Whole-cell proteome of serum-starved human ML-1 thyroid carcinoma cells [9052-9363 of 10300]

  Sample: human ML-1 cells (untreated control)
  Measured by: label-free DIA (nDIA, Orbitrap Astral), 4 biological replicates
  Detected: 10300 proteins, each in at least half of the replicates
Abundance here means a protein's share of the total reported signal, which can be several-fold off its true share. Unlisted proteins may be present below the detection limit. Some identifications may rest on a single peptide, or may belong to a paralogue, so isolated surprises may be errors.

| rank | gene | description | amount (ppm) | detected in |
| --- | --- | --- | --- | --- |
| 9052 | ALPK1 | Alpha-protein kinase 1 | 2.4 | 4/4 |
| 9053 | H2BC18/H2BC9 | Histone H2B type 2-F | 2.4 | 4/4 |
| 9054 | HACE1 | E3 ubiquitin-protein ligase HACE1 | 2.4 | 4/4 |
| 9055 | NIPA1 | Magnesium transporter NIPA1 | 2.4 | 4/4 |
| 9056 | KLF4 | Krueppel-like factor 4 | 2.3 | 4/4 |
| 9057 | FAM222B | Protein FAM222B | 2.3 | 4/4 |
| 9058 | SOX21 | Transcription factor SOX-21 | 2.3 | 4/4 |
| 9059 | ALKBH1 | Nucleic acid dioxygenase ALKBH1 | 2.3 | 4/4 |
| 9060 | FAM118A | Protein FAM118A | 2.3 | 4/4 |
| 9061 | FGFRL1 | Fibroblast growth factor receptor-like 1 | 2.3 | 4/4 |
| 9062 | MR1 | Major histocompatibility complex class I-related protein 1 | 2.3 | 4/4 |
| 9063 | GNPTAB | N-acetylglucosamine-1-phosphotransferase subunits alpha/beta | 2.3 | 4/4 |
| 9064 | MEGF8 | Multiple epidermal growth factor-like domains protein 8 | 2.3 | 4/4 |
| 9065 | FBXL7 | F-box/LRR-repeat protein 7 | 2.3 | 4/4 |
| 9066 | PDZK1 | Na(+)/H(+) exchange regulatory cofactor NHE-RF3 | 2.3 | 4/4 |
| 9067 | CTSO | Cathepsin O | 2.3 | 4/4 |
| 9068 | SLC10A3 | P3 protein | 2.3 | 4/4 |
| 9069 | ZNRF1 | E3 ubiquitin-protein ligase ZNRF1 | 2.3 | 4/4 |
| 9070 | FAM167A | Protein FAM167A | 2.3 | 4/4 |
| 9071 | TLNRD1 | Talin rod domain-containing protein 1 | 2.3 | 4/4 |
| 9072 | RTN4R | Reticulon-4 receptor | 2.3 | 4/4 |
| 9073 | PALB2 | Partner and localizer of BRCA2 | 2.3 | 4/4 |
| 9074 | CNTN5 | Contactin-5 | 2.3 | 4/4 |
| 9075 | GRTP1 | Growth hormone-regulated TBC protein 1 | 2.3 | 4/4 |
| 9076 | KICS2 | KICSTOR subunit 2 | 2.3 | 4/4 |
| 9077 | ESCO2 | N-acetyltransferase ESCO2 | 2.3 | 4/4 |
| 9078 | KRTDAP | Keratinocyte differentiation-associated protein | 2.3 | 4/4 |
| 9079 | MRNIP | MRN complex-interacting protein | 2.3 | 4/4 |
| 9080 | TUBA8 | Tubulin alpha-8 chain | 2.3 | 4/4 |
| 9081 | ZNF131 | Zinc finger protein 131 | 2.3 | 4/4 |
| 9082 | PCDHGA12 | Protocadherin gamma-A12 | 2.3 | 4/4 |
| 9083 | SAPCD2 | Suppressor APC domain-containing protein 2 | 2.3 | 4/4 |
| 9084 | MFSD11 | UNC93-like protein MFSD11 | 2.3 | 4/4 |
| 9085 | SIRPB1 | Signal-regulatory protein beta-1 | 2.3 | 4/4 |
| 9086 | ADPRM | Manganese-dependent ADP-ribose/CDP-alcohol diphosphatase | 2.3 | 4/4 |
| 9087 | SPIN2B | Spindlin-2B | 2.3 | 4/4 |
| 9088 | TRNP1 | TMF-regulated nuclear protein 1 | 2.3 | 4/4 |
| 9089 | SREK1IP1 | Protein SREK1IP1 | 2.3 | 4/4 |
| 9090 | ANKRD13B | Ankyrin repeat domain-containing protein 13B | 2.3 | 3/4 |
| 9091 | ZNF581 | Zinc finger protein 581 | 2.3 | 4/4 |
| 9092 | ZNF688 | Zinc finger protein 688 | 2.3 | 4/4 |
| 9093 | NRGN | Neurogranin | 2.3 | 4/4 |
| 9094 | AUTS2 | Autism susceptibility gene 2 protein | 2.3 | 4/4 |
| 9095 | GRAMD1C | Protein Aster-C | 2.3 | 4/4 |
| 9096 | STC1 | Stanniocalcin-1 | 2.3 | 4/4 |
| 9097 | FOXO1 | Forkhead box protein O1 | 2.3 | 4/4 |
| 9098 | ZNF771 | Zinc finger protein 771 | 2.3 | 4/4 |
| 9099 | NRSN2 | Neurensin-2 | 2.3 | 4/4 |
| 9100 | PKD1L1 | Polycystin-1-like protein 1 | 2.3 | 4/4 |
| 9101 | FEM1C | Protein fem-1 homolog C | 2.3 | 4/4 |
| 9102 | CYP17A1 | Steroid 17-alpha-hydroxylase/17,20 lyase | 2.3 | 4/4 |
| 9103 | LTBP4 | Latent-transforming growth factor beta-binding protein 4 | 2.3 | 4/4 |
| 9104 | MFSD14B | Hippocampus abundant transcript-like protein 1 | 2.3 | 4/4 |
| 9105 | N4BP2 | NEDD4-binding protein 2 | 2.3 | 4/4 |
| 9106 | MIS18A | Protein Mis18-alpha | 2.3 | 4/4 |
| 9107 | VAV1 | Proto-oncogene vav | 2.3 | 3/4 |
| 9108 | MYO18B | Unconventional myosin-XVIIIb | 2.3 | 4/4 |
| 9109 | PMEPA1 | Protein TMEPAI | 2.3 | 4/4 |
| 9110 | PIK3R3 | Phosphatidylinositol 3-kinase regulatory subunit gamma | 2.3 | 4/4 |
| 9111 | ALX4 | Homeobox protein aristaless-like 4 | 2.3 | 4/4 |
| 9112 | ZSCAN26 | Zinc finger and SCAN domain-containing protein 26 | 2.3 | 4/4 |
| 9113 | IFI6 | Interferon alpha-inducible protein 6 | 2.3 | 4/4 |
| 9114 | ACSM3 | Acyl-coenzyme A synthetase ACSM3, mitochondrial | 2.3 | 4/4 |
| 9115 | SAYSD1 | SAYSvFN domain-containing protein 1 | 2.3 | 4/4 |
| 9116 | KLHDC3 | Kelch domain-containing protein 3 | 2.3 | 4/4 |
| 9117 | SERGEF | Secretion-regulating guanine nucleotide exchange factor | 2.3 | 4/4 |
| 9118 | UNC13A | Protein unc-13 homolog A | 2.3 | 4/4 |
| 9119 | SIMC1 | SUMO-interacting motif-containing protein 1 | 2.2 | 4/4 |
| 9120 | ADAMTS2 | A disintegrin and metalloproteinase with thrombospondin motifs 2 | 2.2 | 4/4 |
| 9121 | MFAP4 | Microfibril-associated glycoprotein 4 | 2.2 | 4/4 |
| 9122 | LTO1 | Protein LTO1 homolog | 2.2 | 4/4 |
| 9123 | OLFML2A | Olfactomedin-like protein 2A | 2.2 | 4/4 |
| 9124 | TNFRSF1A | Tumor necrosis factor receptor superfamily member 1A | 2.2 | 4/4 |
| 9125 | MFSD14A | Hippocampus abundant transcript 1 protein | 2.2 | 4/4 |
| 9126 | SEMA6A | Semaphorin-6A | 2.2 | 4/4 |
| 9127 | STRADB | STE20-related kinase adapter protein beta | 2.2 | 4/4 |
| 9128 | JOSD2 | Josephin-2 | 2.2 | 4/4 |
| 9129 | SS18L2 | SS18-like protein 2 | 2.2 | 4/4 |
| 9130 | DCAF15 | DDB1- and CUL4-associated factor 15 | 2.2 | 4/4 |
| 9131 | TCTN2 | Tectonic-2 | 2.2 | 4/4 |
| 9132 | KHK | Ketohexokinase | 2.2 | 3/4 |
| 9133 | TENM4 | Teneurin-4 | 2.2 | 4/4 |
| 9134 | CTDSPL | CTD small phosphatase-like protein | 2.2 | 4/4 |
| 9135 | NEU3 | Sialidase-3 | 2.2 | 4/4 |
| 9136 | WASF3 | Actin-binding protein WASF3 | 2.2 | 4/4 |
| 9137 | NOPCHAP1 | NOP protein chaperone 1 | 2.2 | 4/4 |
| 9138 | RAB3B | Ras-related protein Rab-3B | 2.2 | 4/4 |
| 9139 | ACTMAP | Actin maturation protease | 2.2 | 4/4 |
| 9140 | ELK3 | ETS domain-containing protein Elk-3 | 2.2 | 4/4 |
| 9141 | OXLD1 | Oxidoreductase-like domain-containing protein 1 | 2.2 | 4/4 |
| 9142 | ZBTB48 | Zinc finger and BTB domain-containing protein 48 | 2.2 | 4/4 |
| 9143 | ZNF808 | Zinc finger protein 808 | 2.2 | 4/4 |
| 9144 | GUCD1 | Protein GUCD1 | 2.2 | 4/4 |
| 9145 | KLF5 | Krueppel-like factor 5 | 2.2 | 4/4 |
| 9146 | KATNIP | Katanin-interacting protein | 2.2 | 4/4 |
| 9147 | ZNF92 | Zinc finger protein 92 | 2.2 | 4/4 |
| 9148 | RECK | Reversion-inducing cysteine-rich protein with Kazal motifs | 2.2 | 4/4 |
| 9149 | MB | Myoglobin | 2.2 | 4/4 |
| 9150 | BRF2 | Transcription factor IIIB 50 kDa subunit | 2.2 | 4/4 |
| 9151 | CENPL | Centromere protein L | 2.2 | 4/4 |
| 9152 | TUB | Tubby protein homolog | 2.2 | 4/4 |
| 9153 | FMOD | Fibromodulin | 2.2 | 4/4 |
| 9154 | PRIMPOL | DNA-directed primase/polymerase protein | 2.2 | 4/4 |
| 9155 | YY1AP1 | YY1-associated protein 1 | 2.2 | 4/4 |
| 9156 | NKAPD1 | Uncharacterized protein NKAPD1 | 2.2 | 4/4 |
| 9157 | PLEK | Pleckstrin | 2.2 | 4/4 |
| 9158 | C1QL1 | C1q-related factor | 2.2 | 4/4 |
| 9159 | SAP30L | Histone deacetylase complex subunit SAP30L | 2.2 | 4/4 |
| 9160 | UBE2E3 | Ubiquitin-conjugating enzyme E2 E3 | 2.2 | 4/4 |
| 9161 | MPND | MPN domain-containing protein | 2.2 | 4/4 |
| 9162 | CCL5 | C-C motif chemokine 5 | 2.2 | 4/4 |
| 9163 | TFDP2 | Transcription factor Dp-2 | 2.2 | 4/4 |
| 9164 | FKBPL | FK506-binding protein-like | 2.2 | 4/4 |
| 9165 | SRPX | Sushi repeat-containing protein SRPX | 2.2 | 4/4 |
| 9166 | DMTF1 | Cyclin-D-binding Myb-like transcription factor 1 | 2.2 | 4/4 |
| 9167 | SEMA3F | Semaphorin-3F | 2.2 | 4/4 |
| 9168 | DPF1 | Zinc finger protein neuro-d4 | 2.2 | 4/4 |
| 9169 | NOVA2 | RNA-binding protein Nova-2 | 2.2 | 4/4 |
| 9170 | TSPAN31 | Tetraspanin-31 | 2.2 | 4/4 |
| 9171 | TMCC1 | Transmembrane and coiled-coil domains protein 1 | 2.2 | 4/4 |
| 9172 | BTBD8 | BTB/POZ domain-containing protein 8 | 2.2 | 4/4 |
| 9173 | MFSD3 | Major facilitator superfamily domain-containing protein 3 | 2.2 | 4/4 |
| 9174 | ABCB9 | ABC-type oligopeptide transporter ABCB9 | 2.2 | 4/4 |
| 9175 | TMTC4 | Protein O-mannosyl-transferase TMTC4 | 2.2 | 4/4 |
| 9176 | TCTN1 | Tectonic-1 | 2.2 | 4/4 |
| 9177 | ZNF250 | Zinc finger protein 250 | 2.2 | 4/4 |
| 9178 | GPR155 | Lysosomal cholesterol signaling protein | 2.2 | 4/4 |
| 9179 | SLC16A2 | Monocarboxylate transporter 8 | 2.2 | 4/4 |
| 9180 | SYN1 | Synapsin-1 | 2.2 | 4/4 |
| 9181 | BCDIN3D | RNA 5'-monophosphate methyltransferase | 2.2 | 4/4 |
| 9182 | CACNB3 | Voltage-dependent L-type calcium channel subunit beta-3 | 2.2 | 4/4 |
| 9183 | FAM219B | Protein FAM219B | 2.2 | 4/4 |
| 9184 | GOLGA8Q | Golgin subfamily A member 8Q | 2.2 | 4/4 |
| 9185 | MFAP3 | Microfibril-associated glycoprotein 3 | 2.2 | 4/4 |
| 9186 | CCNE1 | G1/S-specific cyclin-E1 | 2.2 | 4/4 |
| 9187 | FAXC | Failed axon connections homolog | 2.2 | 4/4 |
| 9188 | ZFP90 | Zinc finger protein 90 homolog | 2.1 | 4/4 |
| 9189 | VSIG10 | V-set and immunoglobulin domain-containing protein 10 | 2.1 | 4/4 |
| 9190 | TEAD4 | Transcriptional enhancer factor TEF-3 | 2.1 | 4/4 |
| 9191 | FICD | Protein adenylyltransferase FICD | 2.1 | 4/4 |
| 9192 | SLC2A8 | Solute carrier family 2, facilitated glucose transporter member 8 | 2.1 | 4/4 |
| 9193 | CNNM1 | Metal transporter CNNM1 | 2.1 | 4/4 |
| 9194 | ANO8 | Anoctamin-8 | 2.1 | 4/4 |
| 9195 | MVB12B | Multivesicular body subunit 12B | 2.1 | 4/4 |
| 9196 | IMMP2L | Mitochondrial inner membrane protease subunit 2 | 2.1 | 4/4 |
| 9197 | INPP5E | Phosphatidylinositol polyphosphate 5-phosphatase type IV | 2.1 | 4/4 |
| 9198 | GKAP1 | G kinase-anchoring protein 1 | 2.1 | 4/4 |
| 9199 | CNTN1 | Contactin-1 | 2.1 | 4/4 |
| 9200 | KPNA7 | Importin subunit alpha-8 | 2.1 | 4/4 |
| 9201 | CCDC120 | Coiled-coil domain-containing protein 120 | 2.1 | 4/4 |
| 9202 | SENP2 | Sentrin-specific protease 2 | 2.1 | 4/4 |
| 9203 | STIL | SCL-interrupting locus protein | 2.1 | 4/4 |
| 9204 | ADSS1 | Adenylosuccinate synthetase isozyme 1 | 2.1 | 4/4 |
| 9205 | EEF2KMT | Protein-lysine N-methyltransferase EEF2KMT | 2.1 | 4/4 |
| 9206 | CD22 | B-cell receptor CD22 | 2.1 | 4/4 |
| 9207 | C1S | Complement C1s subcomponent | 2.1 | 4/4 |
| 9208 | UBALD1 | UBA-like domain-containing protein 1 | 2.1 | 4/4 |
| 9209 | PRR36 | Proline-rich protein 36 | 2.1 | 4/4 |
| 9210 | ARMCX4 | Armadillo repeat-containing X-linked protein 4 | 2.1 | 4/4 |
| 9211 | ABI3 | ABI gene family member 3 | 2.1 | 4/4 |
| 9212 | CCDC61 | Centrosomal protein CCDC61 | 2.1 | 4/4 |
| 9213 | SLC41A3 | Solute carrier family 41 member 3 | 2.1 | 4/4 |
| 9214 | CERK | Ceramide kinase | 2.1 | 4/4 |
| 9215 | TCEAL8 | Transcription elongation factor A protein-like 8 | 2.1 | 4/4 |
| 9216 | ZNF652 | Zinc finger protein 652 | 2.1 | 4/4 |
| 9217 | CMC4 | Cx9C motif-containing protein 4 | 2.1 | 4/4 |
| 9218 | KRCC1 | Lysine-rich coiled-coil protein 1 | 2.1 | 4/4 |
| 9219 | EEF1AKMT1 | EEF1A lysine methyltransferase 1 | 2.1 | 4/4 |
| 9220 | METTL22 | Methyltransferase-like protein 22 | 2.1 | 4/4 |
| 9221 | RASSF7 | Ras association domain-containing protein 7 | 2.1 | 4/4 |
| 9222 | UGT8 | 2-hydroxyacylsphingosine 1-beta-galactosyltransferase | 2.1 | 4/4 |
| 9223 | MAPT | Microtubule-associated protein tau | 2.1 | 4/4 |
| 9224 | CNTROB | Centrobin | 2.1 | 4/4 |
| 9225 | ARHGAP11A | Rho GTPase-activating protein 11A | 2.1 | 4/4 |
| 9226 | RPGR | X-linked retinitis pigmentosa GTPase regulator | 2.1 | 4/4 |
| 9227 | GLIS3 | Zinc finger protein GLIS3 | 2.1 | 4/4 |
| 9228 | ADH7 | All-trans-retinol dehydrogenase [NAD(+)] ADH7 | 2.1 | 4/4 |
| 9229 | MCM10 | Protein MCM10 homolog | 2.1 | 4/4 |
| 9230 | REXO1 | RNA exonuclease 1 homolog | 2.1 | 4/4 |
| 9231 | IRF5 | Interferon regulatory factor 5 | 2.1 | 4/4 |
| 9232 | UHMK1 | Serine/threonine-protein kinase Kist | 2.1 | 4/4 |
| 9233 | DEF8 | Differentially expressed in FDCP 8 homolog | 2.1 | 4/4 |
| 9234 | HELB | DNA helicase B | 2.1 | 4/4 |
| 9235 | ELF4 | ETS-related transcription factor Elf-4 | 2.1 | 4/4 |
| 9236 | DCAF4 | DDB1- and CUL4-associated factor 4 | 2.1 | 4/4 |
| 9237 | NDRG4 | Protein NDRG4 | 2.1 | 4/4 |
| 9238 | EPB41L4B | Band 4.1-like protein 4B | 2.1 | 4/4 |
| 9239 | TIPIN | TIMELESS-interacting protein | 2.1 | 4/4 |
| 9240 | TPGS1 | Tubulin polyglutamylase complex subunit 1 | 2.1 | 4/4 |
| 9241 | ORAI2 | Protein orai-2 | 2.1 | 4/4 |
| 9242 | C1QL4 | Complement C1q-like protein 4 | 2.1 | 4/4 |
| 9243 | ZNF224 | Zinc finger protein 224 | 2.1 | 4/4 |
| 9244 | TSTD2 | Thiosulfate sulfurtransferase/rhodanese-like domain-containing protein 2 | 2.1 | 4/4 |
| 9245 | CLOCK | Circadian locomoter output cycles protein kaput | 2.1 | 4/4 |
| 9246 | MGAT4C | Alpha-1,3-mannosyl-glycoprotein 4-beta-N-acetylglucosaminyltransferase C | 2.1 | 4/4 |
| 9247 | SHQ1 | Protein SHQ1 homolog | 2.1 | 4/4 |
| 9248 | SULT1E1 | Sulfotransferase 1E1 | 2.1 | 4/4 |
| 9249 | SYT3 | Synaptotagmin-3 | 2.1 | 2/4 |
| 9250 | SOD3 | Extracellular superoxide dismutase [Cu-Zn] | 2.1 | 4/4 |
| 9251 | CENATAC | Centrosomal AT-AC splicing factor | 2.1 | 4/4 |
| 9252 | SIK1B | Putative serine/threonine-protein kinase SIK1B | 2.1 | 4/4 |
| 9253 | ELOF1 | Transcription elongation factor 1 homolog | 2.1 | 4/4 |
| 9254 | STAC2 | SH3 and cysteine-rich domain-containing protein 2 | 2.1 | 3/4 |
| 9255 | AKIP1 | A-kinase-interacting protein 1 | 2 | 4/4 |
| 9256 | SNN | Stannin | 2 | 4/4 |
| 9257 | DSG1 | Desmoglein-1 | 2 | 3/4 |
| 9258 | NR0B1 | Nuclear receptor subfamily 0 group B member 1 | 2 | 4/4 |
| 9259 | A4GALT | Lactosylceramide 4-alpha-galactosyltransferase | 2 | 4/4 |
| 9260 | MARCHF7 | E3 ubiquitin-protein ligase MARCHF7 | 2 | 4/4 |
| 9261 | B9D1 | B9 domain-containing protein 1 | 2 | 4/4 |
| 9262 | PSENEN | Gamma-secretase subunit PEN-2 | 2 | 4/4 |
| 9263 | HAS3 | Hyaluronan synthase 3 | 2 | 4/4 |
| 9264 | ARMC7 | Armadillo repeat-containing protein 7 | 2 | 4/4 |
| 9265 | SLC25A26 | Mitochondrial S-adenosylmethionine carrier protein | 2 | 4/4 |
| 9266 | CPLX1 | Complexin-1 | 2 | 4/4 |
| 9267 | LTBR | Tumor necrosis factor receptor superfamily member 3 | 2 | 4/4 |
| 9268 | EPHA3 | Ephrin type-A receptor 3 | 2 | 4/4 |
| 9269 | ERCC8 | DNA excision repair protein ERCC-8 | 2 | 4/4 |
| 9270 | PET117 | Protein PET117 homolog, mitochondrial | 2 | 4/4 |
| 9271 | BTBD10 | BTB/POZ domain-containing protein 10 | 2 | 4/4 |
| 9272 | RBP7 | Retinoid-binding protein 7 | 2 | 3/4 |
| 9273 | TRIB1 | Tribbles homolog 1 | 2 | 4/4 |
| 9274 | CLSTN3 | Calsyntenin-3 | 2 | 4/4 |
| 9275 | ODC1 | Ornithine decarboxylase | 2 | 4/4 |
| 9276 | KCTD7 | BTB/POZ domain-containing protein KCTD7 | 2 | 4/4 |
| 9277 | TOX2 | TOX high mobility group box family member 2 | 2 | 4/4 |
| 9278 | MND1 | Meiotic nuclear division protein 1 homolog | 2 | 4/4 |
| 9279 | PHC1 | Polyhomeotic-like protein 1 | 2 | 4/4 |
| 9280 | PCDHGB4 | Protocadherin gamma-B4 | 2 | 4/4 |
| 9281 | PIGX | GPI alpha-1,4-mannosyltransferase I, stabilizing subunit | 2 | 4/4 |
| 9282 | PDP2 | [Pyruvate dehydrogenase [acetyl-transferring]]-phosphatase 2, mitochondrial | 2 | 4/4 |
| 9283 | SLC16A4 | Monocarboxylate transporter 5 | 2 | 4/4 |
| 9284 | WNK2 | Serine/threonine-protein kinase WNK2 | 2 | 3/4 |
| 9285 | MSANTD4 | Myb/SANT-like DNA-binding domain-containing protein 4 | 2 | 4/4 |
| 9286 | TNIP2 | TNFAIP3-interacting protein 2 | 2 | 4/4 |
| 9287 | PRR5 | Proline-rich protein 5 | 2 | 4/4 |
| 9288 | LIPE | Hormone-sensitive lipase | 2 | 4/4 |
| 9289 | RBM43 | RNA-binding protein 43 | 2 | 4/4 |
| 9290 | TMCO6 | Transmembrane and coiled-coil domain-containing protein 6 | 2 | 4/4 |
| 9291 | COX10 | Protoheme IX farnesyltransferase, mitochondrial | 2 | 4/4 |
| 9292 | C2CD3 | C2 domain-containing protein 3 | 2 | 4/4 |
| 9293 | RAB19 | Ras-related protein Rab-19 | 2 | 4/4 |
| 9294 | TSPAN2 | Tetraspanin-2 | 2 | 4/4 |
| 9295 | PDGFRL | Platelet-derived growth factor receptor-like protein | 2 | 4/4 |
| 9296 | MIER2 | Mesoderm induction early response protein 2 | 2 | 4/4 |
| 9297 | TMEM39A | Transmembrane protein 39A | 2 | 4/4 |
| 9298 | EOLA1 | Protein EOLA1 | 2 | 4/4 |
| 9299 | CEP83 | Centrosomal protein of 83 kDa | 2 | 4/4 |
| 9300 | SMOC1 | SPARC-related modular calcium-binding protein 1 | 2 | 4/4 |
| 9301 | ZBTB44 | Zinc finger and BTB domain-containing protein 44 | 2 | 4/4 |
| 9302 | BARD1 | BRCA1-associated RING domain protein 1 | 2 | 4/4 |
| 9303 | CREM | cAMP-responsive element modulator | 2 | 4/4 |
| 9304 | PRRG1 | Transmembrane gamma-carboxyglutamic acid protein 1 | 2 | 4/4 |
| 9305 | AZI2 | 5-azacytidine-induced protein 2 | 2 | 4/4 |
| 9306 | RGPD2 | RANBP2-like and GRIP domain-containing protein 2 | 2 | 4/4 |
| 9307 | CEP20 | Centrosomal protein 20 | 2 | 4/4 |
| 9308 | MTARC1 | Mitochondrial amidoxime-reducing component 1 | 1.9 | 4/4 |
| 9309 | CACNB2 | Voltage-dependent L-type calcium channel subunit beta-2 | 1.9 | 4/4 |
| 9310 | ETV3 | ETS translocation variant 3 | 1.9 | 4/4 |
| 9311 | CCDC82 | Coiled-coil domain-containing protein 82 | 1.9 | 4/4 |
| 9312 | ATXN7 | Ataxin-7 | 1.9 | 4/4 |
| 9313 | ELOVL6 | Very long chain fatty acid elongase 6 | 1.9 | 4/4 |
| 9314 | PDE9A | High affinity cGMP-specific 3',5'-cyclic phosphodiesterase 9A | 1.9 | 4/4 |
| 9315 | ATP2A3 | Sarcoplasmic/endoplasmic reticulum calcium ATPase 3 | 1.9 | 3/4 |
| 9316 | TSPYL4 | Testis-specific Y-encoded-like protein 4 | 1.9 | 4/4 |
| 9317 | RNF166 | E3 ubiquitin-protein ligase RNF166 | 1.9 | 3/4 |
| 9318 | MOB3B | MOB kinase activator 3B | 1.9 | 4/4 |
| 9319 | RNF121 | E3 ubiquitin ligase RNF121 | 1.9 | 4/4 |
| 9320 | THAP9 | DNA transposase THAP9 | 1.9 | 4/4 |
| 9321 | CTC1 | CST complex subunit CTC1 | 1.9 | 4/4 |
| 9322 | RNF139 | E3 ubiquitin-protein ligase RNF139 | 1.9 | 4/4 |
| 9323 | GLI2 | Zinc finger protein GLI2 | 1.9 | 4/4 |
| 9324 | OBI1 | ORC ubiquitin ligase 1 | 1.9 | 4/4 |
| 9325 | RPS6KA6 | Ribosomal protein S6 kinase alpha-6 | 1.9 | 4/4 |
| 9326 | RORA | Nuclear receptor ROR-alpha | 1.9 | 4/4 |
| 9327 | FGFR1 | Fibroblast growth factor receptor 1 | 1.9 | 4/4 |
| 9328 | DENND1B | DENN domain-containing protein 1B | 1.9 | 4/4 |
| 9329 | CNTRL | Centriolin | 1.9 | 4/4 |
| 9330 | FAM135A | Protein FAM135A | 1.9 | 4/4 |
| 9331 | MTRF1 | Peptide chain release factor 1, mitochondrial | 1.9 | 4/4 |
| 9332 | MLH3 | DNA mismatch repair protein Mlh3 | 1.9 | 4/4 |
| 9333 | FEM1A | Protein fem-1 homolog A | 1.9 | 3/4 |
| 9334 | PAX9 | Paired box protein Pax-9 | 1.9 | 4/4 |
| 9335 | ZNF227 | Zinc finger protein 227 | 1.9 | 4/4 |
| 9336 | SGMS2 | Phosphatidylcholine:ceramide cholinephosphotransferase 2 | 1.9 | 4/4 |
| 9337 | RNF130 | E3 ubiquitin-protein ligase RNF130 | 1.9 | 4/4 |
| 9338 | ADAM22 | Disintegrin and metalloproteinase domain-containing protein 22 | 1.9 | 4/4 |
| 9339 | ABHD17A | Alpha/beta hydrolase domain-containing protein 17A | 1.9 | 4/4 |
| 9340 | DDI1 | Protein DDI1 homolog 1 | 1.9 | 4/4 |
| 9341 | PBX3 | Pre-B-cell leukemia transcription factor 3 | 1.9 | 4/4 |
| 9342 | BCL6 | B-cell lymphoma 6 protein | 1.9 | 4/4 |
| 9343 | DUSP14 | Dual specificity protein phosphatase 14 | 1.9 | 4/4 |
| 9344 | WNT5A | Protein Wnt-5a | 1.9 | 4/4 |
| 9345 | ZNF507 | Zinc finger protein 507 | 1.9 | 4/4 |
| 9346 | LRIG3 | Leucine-rich repeats and immunoglobulin-like domains protein 3 | 1.9 | 4/4 |
| 9347 | SETD5 | Histone-lysine N-methyltransferase SETD5 | 1.9 | 4/4 |
| 9348 | PLA2G4A | Cytosolic phospholipase A2 | 1.9 | 4/4 |
| 9349 | NPR1 | Atrial natriuretic peptide receptor 1 | 1.9 | 4/4 |
| 9350 | NIPA2 | Magnesium transporter NIPA2 | 1.9 | 4/4 |
| 9351 | NR3C2 | Mineralocorticoid receptor | 1.9 | 4/4 |
| 9352 | FAAP100 | Fanconi anemia core complex-associated protein 100 | 1.9 | 4/4 |
| 9353 | TMEM39B | Transmembrane protein 39B | 1.9 | 4/4 |
| 9354 | NUAK2 | NUAK family SNF1-like kinase 2 | 1.9 | 4/4 |
| 9355 | PGBD2 | PiggyBac transposable element-derived protein 2 | 1.9 | 4/4 |
| 9356 | RUBCN | Run domain Beclin-1-interacting and cysteine-rich domain-containing protein | 1.9 | 4/4 |
| 9357 | KCTD20 | BTB/POZ domain-containing protein KCTD20 | 1.9 | 4/4 |
| 9358 | RAB11FIP3 | Rab11 family-interacting protein 3 | 1.9 | 4/4 |
| 9359 | ZC4H2 | Zinc finger C4H2 domain-containing protein | 1.9 | 4/4 |
| 9360 | IFT43 | Intraflagellar transport protein 43 homolog | 1.9 | 4/4 |
| 9361 | TMEM260 | Protein O-mannosyl-transferase TMEM260 | 1.9 | 4/4 |
| 9362 | TIAM1 | Rho guanine nucleotide exchange factor TIAM1 | 1.9 | 4/4 |
| 9363 | USP1 | Ubiquitin carboxyl-terminal hydrolase 1 | 1.9 | 4/4 |